## TRS20 (Trafficking protein particle complex subunit 20), Saccharomyces cerevisiae

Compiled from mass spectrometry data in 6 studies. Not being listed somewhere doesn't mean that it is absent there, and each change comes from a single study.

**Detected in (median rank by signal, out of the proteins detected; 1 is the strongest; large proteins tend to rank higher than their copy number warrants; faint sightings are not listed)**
* cultured cells  #2500 of 4000 (6 studies, 2200 to 4000)

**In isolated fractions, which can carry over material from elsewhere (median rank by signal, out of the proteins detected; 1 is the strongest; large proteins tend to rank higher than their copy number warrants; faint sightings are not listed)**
* cultured cells, 24,000 g pellet  #840 of 3400 (1 study)

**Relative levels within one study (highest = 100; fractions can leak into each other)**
* fractions of cultured cells: 24,000 g pellet 100, 12,000 g pellet 65, 78,000 g pellet 58, 6,000 g pellet 31, down to cytosol 3